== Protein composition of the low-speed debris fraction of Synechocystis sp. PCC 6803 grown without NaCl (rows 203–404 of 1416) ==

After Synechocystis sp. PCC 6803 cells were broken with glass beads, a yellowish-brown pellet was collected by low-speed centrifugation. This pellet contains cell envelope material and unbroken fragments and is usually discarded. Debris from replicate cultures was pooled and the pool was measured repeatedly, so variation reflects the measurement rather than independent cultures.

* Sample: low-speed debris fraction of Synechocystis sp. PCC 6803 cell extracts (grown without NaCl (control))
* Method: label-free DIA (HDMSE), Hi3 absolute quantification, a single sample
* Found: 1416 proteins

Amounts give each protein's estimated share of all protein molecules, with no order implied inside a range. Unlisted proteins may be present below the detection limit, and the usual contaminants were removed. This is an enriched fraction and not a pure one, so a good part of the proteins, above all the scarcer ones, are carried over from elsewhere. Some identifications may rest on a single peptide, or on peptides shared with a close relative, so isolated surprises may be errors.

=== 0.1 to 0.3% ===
folE (GTP cyclohydrolase 1); ilvH (Acetolactate synthase small subunit); ndhH (NAD(P)H-quinone oxidoreductase subunit H); rpsI (Small ribosomal subunit protein uS9); sll0408 (Putative thylakoid lumen peptidyl-prolyl cis-trans isomerase sll0408); sll0576 (HrEpiB); sll1021 (Flotillin family inner membrane protein sll1021); sll1545 (Glutathione S-transferase); sll7066 (CRISPR type III-associated protein domain-containing protein); slr0049 (Carboxyaminopropylagmatine dehydrogenase).

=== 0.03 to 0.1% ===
accA (Acetyl-coenzyme A carboxylase carboxyl transferase subunit alpha); acnB (Aconitate hydratase B); acsA (Acetyl-coenzyme A synthetase); adk1 (Adenylate kinase 1); alaS (Alanine--tRNA ligase); argB (Acetylglutamate kinase); aroC (Chorismate synthase); aspS (Aspartate--tRNA(Asp/Asn) ligase); atpB (ATP synthase subunit a); atpF (ATP synthase subunit b); bipA (Large ribosomal subunit assembly factor BipA); carB (Carbamoyl phosphate synthase large chain); ccmL (Carboxysome shell vertex protein CcmL); chlM (Magnesium-protoporphyrin O-methyltransferase); clpB2 (Chaperone protein ClpB 2); clpP1 (ATP-dependent Clp protease proteolytic subunit 1); clpP2 (ATP-dependent Clp protease proteolytic subunit 2); comB (Probable 2-phosphosulfolactate phosphatase); cphB (Cyanophycinase); cysC (Probable adenylyl-sulfate kinase); dapF (Diaminopimelate epimerase); dfa1 (Diflavin flavoprotein A 1); dnaJ1 (Chaperone protein DnaJ 1).
dnaN (Beta sliding clamp); dxs (1-deoxy-D-xylulose-5-phosphate synthase); eno (Enolase); fabF (3-oxoacyl-[acyl-carrier-protein] synthase 2); fabG (3-oxoacyl-[acyl-carrier-protein] reductase); fusB (Elongation factor G 2); gcvT (Aminomethyltransferase); glgA1 (Glycogen synthase 1); glgB (1,4-alpha-glucan branching enzyme GlgB); glgC (Glucose-1-phosphate adenylyltransferase); glmS (Glutamine--fructose-6-phosphate aminotransferase [isomerizing]); gltA (Citrate synthase); gltB (Ferredoxin-dependent glutamate synthase 1); glyS (Glycine--tRNA ligase beta subunit); gpx1 (Hydroperoxy fatty acid reductase gpx1); groES (Co-chaperonin GroES); gyrA (DNA gyrase subunit A); gyrB (DNA gyrase subunit B); hemC (Porphobilinogen deaminase); hemE (Uroporphyrinogen decarboxylase); hemH (Ferrochelatase); hemL (Glutamate-1-semialdehyde 2,1-aminomutase); hhoA (Putative serine protease HhoA).
ileS (Isoleucine--tRNA ligase); katG (Catalase-peroxidase); lpdA (Dihydrolipoyl dehydrogenase); metG (Methionine--tRNA ligase); metK (S-adenosylmethionine synthase); minD (Septum site-determining protein MinD); mrgA (Protein MrgA); mscL (Large-conductance mechanosensitive channel); mtnA (Methylthioribose-1-phosphate isomerase); nusB (Transcription antitermination protein NusB); nusG (Transcription termination/antitermination protein NusG); petC2 (Cytochrome b6-f complex iron-sulfur subunit 2); pheS (Phenylalanine--tRNA ligase alpha subunit); psb28 (Photosystem II reaction center Psb28 protein); psb34 (Photosystem II assembly protein Psb34); purF (Amidophosphoribosyltransferase); purL (Phosphoribosylformylglycinamidine synthase subunit PurL); purQ (Phosphoribosylformylglycinamidine synthase subunit PurQ); pyrH (Uridylate kinase); rbcR (Probable RuBisCO transcriptional regulator); recA (Protein RecA); rne (Ribonuclease E); rnj (Ribonuclease J).
rpe (Ribulose-phosphate 3-epimerase); rplC (Large ribosomal subunit protein uL3); rplD (Large ribosomal subunit protein uL4); rplI (Large ribosomal subunit protein bL9); rplJ (Large ribosomal subunit protein uL10); rplM (Large ribosomal subunit protein uL13); rplN (Large ribosomal subunit protein uL14); rplO (Large ribosomal subunit protein uL15); rplP (Large ribosomal subunit protein uL16); rplQ (Large ribosomal subunit protein bL17); rplR (Large ribosomal subunit protein uL18); rplU (Large ribosomal subunit protein bL21); rplY (Large ribosomal subunit protein bL25); rpmA (Large ribosomal subunit protein bL27); rpmB (Large ribosomal subunit protein bL28); rpsD (Small ribosomal subunit protein uS4); rpsH (Small ribosomal subunit protein uS8); rpsM (Small ribosomal subunit protein uS13); rpsN (Small ribosomal subunit protein uS14); rpsP (Small ribosomal subunit protein bS16); rpsQ (Small ribosomal subunit protein uS17); rpsR (Small ribosomal subunit protein bS18); rpsS (Small ribosomal subunit protein uS19).
sat (Sulfate adenylyltransferase); secD (Protein translocase subunit SecD); secE (Protein translocase subunit SecE); sigC (Probable RNA polymerase sigma-C factor); sll0042 (Methyl-accepting chemotaxis protein II); sll0053 (Biotin carboxylase (EC 6.3.4.14) (EC 6.4.1.2)); sll0067 (Glutathione S-transferase); sll0245 (Ribosome-binding ATPase YchF); sll0471 (Sll0471 protein); sll0518 (Sll0518 protein); sll0553 (Sll0553 protein); sll0680 (Phosphate-binding protein); sll0735 (Sll0735 protein); sll0830 (Elongation factor G-like protein); sll0837 (Sll0837 protein); sll0915 (Protease); sll0934 (Carboxysome formation protein); sll1027 (NADH-glutamate synthase small subunit); sll1180 (HlyB family); sll1212 (GDP-mannose 4,6-dehydratase (EC 4.2.1.47) (GDP-D-mannose dehydratase)); sll1213 (GDP-L-fucose synthase (EC 1.1.1.271) (GDP-4-keto-6-deoxy-D-mannose-3,5-epimerase-4-reductase)); sll1270 (Glutamine-binding periplasmic protein/glutamine transport system permease protein); sll1271 (Sll1271 protein).
sll1390 (Sll1390 protein); sll1526 (Uncharacterized protein sll1526); sll1559 (Soluble hydrogenase 42 kD subunit); sll1583 (DNA ligase); sll1663 (Sll1663 protein); sll1688 (Threonine synthase); sll1757 (Sll1757 protein); sll1769 (Thylakoid protein sll1769); sll1825 (Aklaviketone reductase); sll1830 (Sll1830 protein); sll1835 (Sll1835 protein); sll1961 (Sll1961 protein); sll2002 (Sll2002 protein); slr0038 (Slr0038 protein); slr0063 (General secretion pathway protein E); slr0075 (Probable ATP-dependent transporter slr0075); slr0144 (Slr0144 protein); slr0146 (Slr0146 protein); slr0149 (Slr0149 protein); slr0168 (Slr0168 protein); slr0193 (RNA-binding protein); slr0322 (CheA like protein); slr0503 (Ycf66-like protein).
slr0591 (Ribonucleoside-diphosphate reductase subunit beta (EC 1.17.4.1)); slr0609 (47 kD protein); slr0708 (Slr0708 protein); slr0731 (Slr0731 protein); slr0769 (Slr0769 protein); slr0809 (dTDP-glucose 4-6-dehydratase); slr0891 (N-acetylmuramoyl-L-alanine amidase); slr0898 (Ferredoxin--nitrite reductase); slr0907 (Slr0907 protein); slr0909 (Slr0909 protein); slr0923 (Probable small ribosomal subunit protein cS23); slr0962 (Slr0962 protein); slr1044 (Methyl-accepting chemotaxis protein); slr1103 (Slr1103 protein); slr1161 (Slr1161 protein); slr1173 (Slr1173 protein); slr1223 (Epimerase family protein slr1223); slr1274 (Membrane protein); slr1275 (Slr1275 protein); slr1322 (Metalloprotease slr1322); slr1331 (Processing protease); slr1334 (Slr1334 protein); slr1342 (Slr1342 protein).
slr1470 (Slr1470 protein); slr1540 (Slr1540 protein); slr1619 (Slr1619 protein); slr1624 (Slr1624 protein); slr1661 (Slr1661 protein); slr1702 (Slr1702 protein); slr1742 (Slr1742 protein); slr1763 (Slr1763 protein); slr1768 (Slr1768 protein); slr1780 (Ycf54-like protein); slr1794 (Slr1794 protein); slr1853 (Slr1853 protein); slr1923 (Slr1923 protein); slr1926 (Slr1926 protein); slr2070 (Slr2070 protein); slr2144 (Slr2144 protein); slr6012 (Slr6012 protein (Slr6071 protein)); slr6102 (Type I restriction enzyme R Protein (EC 3.1.21.3)); ssb (Single-stranded DNA-binding protein 1); thf1 (Protein Thf1); thiC (Phosphomethylpyrimidine synthase); thrS (Threonine--tRNA ligase); tig (Trigger factor).
topA (DNA topoisomerase 1); trpB (Tryptophan synthase beta chain); upp (Uracil phosphoribosyltransferase); valS (Valine--tRNA ligase); ycf48 (Photosystem II assembly lipoprotein Ycf48); yidC (Membrane protein insertase YidC); zam (Acetazolamide conferring resistance protein zam); zwf (Glucose-6-phosphate 1-dehydrogenase).